AAA+ ATPase ClpV1 (clpV1), Pseudomonas aeruginosa

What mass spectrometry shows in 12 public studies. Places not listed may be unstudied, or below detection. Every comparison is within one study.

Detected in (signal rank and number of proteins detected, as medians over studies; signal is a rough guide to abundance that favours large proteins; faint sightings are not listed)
- cultured cells (Pseudomonas aeruginosa with Pseudomonas phage WCHPA-P1) [no. 650 of 3400 (1 study)]
- cultured cells (Pseudomonas aeruginosa with Pseudomonas phage phiKZ) [no. 670 of 3000 (2 studies, 330 to 1000)]
- cultured cells [no. 860 of 2800 (10 studies, middle half 490 to 1200)]
- intracellular in epithelial cells (Pseudomonas aeruginosa with Homo sapiens) [no. 1600 of 4200 (1 study)]

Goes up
- carbenicillin (4 h) vs untreated 4 h control — Pseudomonas aeruginosa clinical isolate LESB58 grown in cation-adjusted Mueller-Hinton broth — 13x (n=4)
- piperacillin (4 h) vs untreated 4 h control — Pseudomonas aeruginosa clinical isolate LESB58 grown in cation-adjusted Mueller-Hinton broth — 1.9x (n=4)
- carbenicillin (4 h) vs untreated 4 h control — Pseudomonas aeruginosa clinical isolate LESlike1 grown in cation-adjusted Mueller-Hinton broth — 110x (n=4)

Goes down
- hydrogen peroxide (2 h) vs untreated 2 h control — Pseudomonas aeruginosa clinical isolate LESB58 grown in cation-adjusted Mueller-Hinton broth — 2.1x (n=4)
- oxaborole-resistant mutant 5 vs wild type — Pseudomonas aeruginosa cultured in LB medium to early stationary phase — 1.6x (n=4)
- oxaborole-resistant mutant 7 vs wild type — Pseudomonas aeruginosa cultured in LB medium to early stationary phase — 1.7x (n=4)
- oxaborole-resistant mutant 11 vs wild type — Pseudomonas aeruginosa cultured in LB medium to early stationary phase — 1.9x (n=4)